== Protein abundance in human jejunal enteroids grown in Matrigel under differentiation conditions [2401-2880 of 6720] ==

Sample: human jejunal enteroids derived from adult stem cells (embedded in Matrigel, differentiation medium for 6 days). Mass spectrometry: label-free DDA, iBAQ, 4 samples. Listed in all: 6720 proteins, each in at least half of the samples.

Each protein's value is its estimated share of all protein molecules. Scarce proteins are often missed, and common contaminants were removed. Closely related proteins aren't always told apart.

CRTC3: 34 ppm; LNPEP: 34 ppm; COMMD9: 34 ppm; MRPL13: 34 ppm; AK6: 34 ppm; RPA3: 34 ppm; ESPN: 34 ppm; GALC: 34 ppm; CHCHD3: 34 ppm; FADS2: 34 ppm; Rhoa: 33 ppm.
PCYOX1L: 33 ppm; GABARAPL1: 33 ppm; MTX2: 33 ppm; PLOD2: 33 ppm; MRPS7: 33 ppm; AFG2B: 33 ppm; DCUN1D1: 33 ppm; MAPK13: 33 ppm; DHRS4: 33 ppm; VAMP2: 33 ppm; PFDN1: 33 ppm.
BLOC1S1: 33 ppm; PRPF40A: 33 ppm; GGCX: 33 ppm; ABHD6: 33 ppm; TRIP10: 33 ppm; CDK2: 33 ppm; WRAP53: 33 ppm; LARP4B: 33 ppm; AP2M1: 33 ppm; RAB20: 33 ppm; TPR: 33 ppm.
GNE: 33 ppm; VPS51: 33 ppm; PKP4: 33 ppm; AP3B1: 33 ppm; LNPK: 33 ppm; ARRB1: 33 ppm; EIF2B2: 33 ppm; USP7: 33 ppm; MAN2B1: 33 ppm; SDF4: 33 ppm; SRP68: 33 ppm.
RABL6: 33 ppm; PLPP6: 33 ppm; NECTIN2: 33 ppm; MRPS9: 33 ppm; ERAP1: 33 ppm; CMAS: 33 ppm; SART1: 33 ppm; HPS6: 33 ppm; MRRF: 33 ppm; NELFCD: 32 ppm; COMMD1: 32 ppm.
CHCHD7: 32 ppm; TOM1: 32 ppm; ZMPSTE24: 32 ppm; NDUFC2/NDUFC2-KCTD14: 32 ppm; PFDN4: 32 ppm; IGBP1: 32 ppm; HSPA12A: 32 ppm; ABRAXAS2: 32 ppm; DNAJC11: 32 ppm; TFCP2: 32 ppm; GALM: 32 ppm.
CSTF2T: 32 ppm; RANBP3: 32 ppm; MISP3: 32 ppm; PTTG1IP: 32 ppm; SNX3: 32 ppm; PPM1B: 32 ppm; TMEM165: 32 ppm; TMEM259: 32 ppm; GAK: 32 ppm; NMES1: 32 ppm; RAP1GDS1: 32 ppm.
EMC4: 32 ppm; MTARC2: 32 ppm; YIF1B: 32 ppm; VIM: 32 ppm; COG8: 32 ppm; SHC1: 32 ppm; RAB9A: 32 ppm; AKT1S1: 32 ppm; PTPA: 32 ppm; MYEF2: 31 ppm; SRPRA: 31 ppm.
SNX5: 31 ppm; PES1: 31 ppm; TBC1D22A: 31 ppm; TRAPPC12: 31 ppm; GUK1: 31 ppm; TRIM16: 31 ppm; IRF2BP2: 31 ppm; SH2B1: 31 ppm; Polr2l: 31 ppm; NISCH: 31 ppm; NTMT1: 31 ppm.
BACC1: 31 ppm; PIR: 31 ppm; MLYCD: 31 ppm; ALG5: 31 ppm; DBN1: 31 ppm; MAIP1: 31 ppm; PCCA: 31 ppm; CD151: 31 ppm; GYG1: 31 ppm; THOP1: 31 ppm; B3GNT3: 31 ppm.
MZT2B: 31 ppm; YTHDF2: 31 ppm; THRAP3: 31 ppm; DDX42: 31 ppm; MFSD3: 31 ppm; METTL1: 31 ppm; SERPINB9: 31 ppm; RRM2: 31 ppm; TMC4: 31 ppm; PRNP: 31 ppm; PAK4: 31 ppm.
Scoc: 31 ppm; F8A1: 31 ppm; TIA1: 31 ppm; LZIC: 31 ppm; CPD: 31 ppm; TAP2: 31 ppm; ARL2BP: 31 ppm; EIF4E2: 31 ppm; Stat3: 31 ppm; AGMAT: 31 ppm; RABIF: 31 ppm.
GRB7: 31 ppm; GRK2: 30 ppm; STAMBP: 30 ppm; KTN1: 30 ppm; GET4: 30 ppm; DHODH: 30 ppm; RABAC1: 30 ppm; AGPAT1: 30 ppm; DDX19A: 30 ppm; NR2C2AP: 30 ppm; WRNIP1: 30 ppm.
RCE1: 30 ppm; SNTB2: 30 ppm; UFSP2: 30 ppm; SNX1: 30 ppm; AVL9: 30 ppm; KCTD12: 30 ppm; LAMA5: 30 ppm; Akr1d1: 30 ppm; MECR: 30 ppm; MTMR1: 30 ppm; NIF3L1: 30 ppm.
B4GALT1: 30 ppm; TOP2B: 30 ppm; SMARCA5: 30 ppm; SLC35D2: 30 ppm; DPY30: 30 ppm; SUN2: 30 ppm; CRAT: 30 ppm; ECPAS: 30 ppm; TMEM222: 30 ppm; RBM17: 30 ppm; MTX1: 30 ppm.
USP10: 30 ppm; SLC50A1: 30 ppm; GBF1: 30 ppm; STAU1: 30 ppm; NFS1: 30 ppm; ESYT2: 30 ppm; EXOSC7: 30 ppm; HECTD3: 30 ppm; THY1: 30 ppm; ATP10B: 30 ppm; NT5DC2: 30 ppm.
PITRM1: 30 ppm; GTPBP4: 29 ppm; PPIF: 29 ppm; THOC6: 29 ppm; EPS8: 29 ppm; LSM4: 29 ppm; EIF2B3: 29 ppm; GMPR2: 29 ppm; RHPN2: 29 ppm; TMEM263: 29 ppm; HMBS: 29 ppm.
Selenot: 29 ppm; NUP160: 29 ppm; DNAJC7: 29 ppm; SMDT1: 29 ppm; GTF2F2: 29 ppm; Tmem11: 29 ppm; MOV10: 29 ppm; MRM1: 29 ppm; Trp53i11: 29 ppm; GNB1L: 29 ppm; SEC63: 29 ppm.
FBXW9: 29 ppm; SFXN4: 29 ppm; COA4: 29 ppm; BYSL: 29 ppm; MIEF1: 29 ppm; COPG2: 29 ppm; AGK: 29 ppm; WASH3P/WASH2P/WASHC1: 29 ppm; RCCD1: 29 ppm; NECAP2: 29 ppm; EPHA2: 29 ppm.
MTHFD1L: 29 ppm; CHMP4A: 29 ppm; C8orf33: 29 ppm; PTDSS1: 29 ppm; CASP3: 29 ppm; GPS1: 29 ppm; WFS1: 29 ppm; UQCR11: 28 ppm; NXF1: 28 ppm; EIF4EBP2: 28 ppm; TXNDC15: 28 ppm.
RASSF7: 28 ppm; RAD21: 28 ppm; ABCB10: 28 ppm; DDR1: 28 ppm; UNC93B1: 28 ppm; NCAPD2: 28 ppm; SLC27A2: 28 ppm; CHORDC1: 28 ppm; CD59: 28 ppm; OCLN: 28 ppm; ABHD12: 28 ppm.
RPP38: 28 ppm; IGF2BP3: 28 ppm; CD68: 28 ppm; PGM3: 28 ppm; Rap1a: 28 ppm; MRPL22: 28 ppm; ATXN2L: 28 ppm; DDX23: 28 ppm; LSM14A: 28 ppm; CASK: 28 ppm; RPS6KA3: 28 ppm.
STIM1: 28 ppm; MAP1S: 28 ppm; CDC42EP4: 28 ppm; LMO7: 28 ppm; TPBG: 28 ppm; RPIA: 28 ppm; TELO2: 28 ppm; RAB3B: 28 ppm; COX15: 28 ppm; PDK3: 28 ppm; MCCC1: 28 ppm.
ACSF3: 28 ppm; CRADD: 28 ppm; SPATS2L: 28 ppm; MRPL16: 28 ppm; POLR2J3/POLR2J/POLR2J2: 28 ppm; MRPS5: 28 ppm; ASMTL: 28 ppm; TMX3: 28 ppm; BPNT2: 28 ppm; COQ6: 28 ppm; PLCD3: 28 ppm.
PTPN1: 28 ppm; SIL1: 28 ppm; ANKFY1: 28 ppm; RPRD1B: 28 ppm; TJP1: 28 ppm; PPT1: 28 ppm; DDX27: 27 ppm; MRPL9: 27 ppm; ITPR3: 27 ppm; AGFG1: 27 ppm; MRPL39: 27 ppm.
ESRP1: 27 ppm; SLC35A4: 27 ppm; RECQL: 27 ppm; NUP35: 27 ppm; Rab3a: 27 ppm; MRPL24: 27 ppm; BRIX1: 27 ppm; CDCP1: 27 ppm; EIF3I: 27 ppm; MACROD1: 27 ppm; SNX6: 27 ppm.
AP1S3: 27 ppm; CSNK2A2: 27 ppm; THOC3: 27 ppm; ACBD5: 27 ppm; RBFOX2/RBFOX1/RBFOX3: 27 ppm; CNOT1: 27 ppm; ANKRD22: 27 ppm; WDR36: 27 ppm; FHIT: 27 ppm; MAN2C1: 27 ppm; UQCC1: 27 ppm.
UBA7: 27 ppm; MBNL1: 27 ppm; PLEKHS1: 27 ppm; MRPL48: 27 ppm; BCAM: 27 ppm; ICOSLG: 27 ppm; GALNT1: 27 ppm; SLC35E1: 27 ppm; SRPK1: 27 ppm; RHBDD1: 27 ppm; NDUFS4: 27 ppm.
MRPS16: 27 ppm; CYB5R2: 27 ppm; FMC1: 27 ppm; HDDC2: 27 ppm; UAP1L1: 27 ppm; MT-CO1: 27 ppm; PTBP3: 27 ppm; DCTD: 27 ppm; EIF2B1: 27 ppm; EBNA1BP2: 27 ppm; SLK: 27 ppm.
NAGK: 27 ppm; COQ8A: 27 ppm; Fam89b: 27 ppm; PLD3: 27 ppm; Dr1: 27 ppm; PPP5C: 27 ppm; BCL2L15: 27 ppm; GNA13: 27 ppm; EPHA1: 27 ppm; SLC25A22: 27 ppm; NCOA6: 26 ppm.
AFDN: 26 ppm; NELFB: 26 ppm; Fus: 26 ppm; PCYT1A: 26 ppm; SLC7A1: 26 ppm; MAPK14: 26 ppm; Romo1: 26 ppm; Ccdc6: 26 ppm; SEC24B: 26 ppm; DPEP1: 26 ppm; FIP1L1: 26 ppm.
HP1BP3: 26 ppm; GSK3B: 26 ppm; SART3: 26 ppm; OGFR: 26 ppm; CSK: 26 ppm; PFKFB4: 26 ppm; CA13: 26 ppm; GM2A: 26 ppm; PRPF4: 26 ppm; CPSF1: 26 ppm; THYN1: 26 ppm.
PXMP2: 26 ppm; TRAPPC1: 26 ppm; PRPF38A: 26 ppm; ADAR: 26 ppm; CETN2: 26 ppm; MSH6: 26 ppm; RABGGTB: 26 ppm; PTPN11: 26 ppm; GSK3A: 25 ppm; PPP6C: 25 ppm; LSM1: 25 ppm.
ZNF326: 25 ppm; ACSF2: 25 ppm; LRSAM1: 25 ppm; GRN: 25 ppm; NUDT15: 25 ppm; SERPINA1: 25 ppm; NOLC1: 25 ppm; VPS45: 25 ppm; Eif1b: 25 ppm; DCAF8: 25 ppm; XPNPEP3: 25 ppm.
NUP85: 25 ppm; GALNT12: 25 ppm; ABCF3: 25 ppm; IRAK1: 25 ppm; TMEM87A: 25 ppm; PGGT1B: 25 ppm; AOC1: 25 ppm; UBE3C: 25 ppm; OPA1: 25 ppm; NOP10: 25 ppm; SLC9A3: 25 ppm.
TGM2: 25 ppm; LGMN: 25 ppm; SAMHD1: 25 ppm; ATP8B1: 25 ppm; TAX1BP3: 25 ppm; TRMT61A: 25 ppm; SSU72: 25 ppm; SOWAHA: 25 ppm; GPD1L: 25 ppm; Ube2g2: 25 ppm; UCK2: 25 ppm.
TBCC: 25 ppm; LRCH4: 25 ppm; DNAJC10: 25 ppm; MRPS11: 25 ppm; PLS3: 24 ppm; LRATD2: 24 ppm; ARFGAP2: 24 ppm; EMG1: 24 ppm; PSMG4: 24 ppm; FAR1: 24 ppm; CDS1: 24 ppm.
TMBIM1: 24 ppm; CHDH: 24 ppm; AARSD1: 24 ppm; DTD1: 24 ppm; GAPVD1: 24 ppm; LARP1: 24 ppm; OXLD1: 24 ppm; PHKG2: 24 ppm; NUP188: 24 ppm; CSTF3: 24 ppm; CRYBG1: 24 ppm.
VPS37C: 24 ppm; NPLOC4: 24 ppm; PEDS1: 24 ppm; MON1B: 24 ppm; SH3KBP1: 24 ppm; THTPA: 24 ppm; STRN: 24 ppm; CNPY3: 24 ppm; NHEJ1: 24 ppm; GNAQ: 24 ppm; DVL2: 24 ppm.
PEX16: 24 ppm; GATA4: 24 ppm; PNPLA2: 24 ppm; PPFIBP2: 24 ppm; PDHX: 24 ppm; HLA-F: 24 ppm; LYPLA2: 24 ppm; DEFA6: 24 ppm; CDC5L: 24 ppm; RPS19BP1: 24 ppm; Smug1: 24 ppm.
CP: 24 ppm; SPRYD7: 24 ppm; U2SURP: 24 ppm; ENY2: 24 ppm; LANCL1: 24 ppm; PPP2R5E: 24 ppm; NDFIP1: 24 ppm; PM20D2: 24 ppm; LRP1: 24 ppm; ENDOG: 24 ppm; PAPSS1: 24 ppm.
MRPS18B: 24 ppm; NCOA5: 24 ppm; NUP98: 24 ppm; EXOSC8: 24 ppm; LANCL2: 24 ppm; SLX9: 24 ppm; CD320: 24 ppm; SNX4: 24 ppm; VPS52: 24 ppm; SLC25A17: 24 ppm; PCNP: 24 ppm.
CAPN5: 23 ppm; SNRNP70: 23 ppm; D2HGDH: 23 ppm; TMEM245: 23 ppm; TMEM70: 23 ppm; SIRT5: 23 ppm; RFC5: 23 ppm; Arglu1: 23 ppm; CYBA: 23 ppm; MYO1B: 23 ppm; Ube2d1: 23 ppm.
PPIL3: 23 ppm; EFNB1: 23 ppm; CRTAP: 23 ppm; GGT1: 23 ppm; AGA: 23 ppm; VWA5A: 23 ppm; NUDT14: 23 ppm.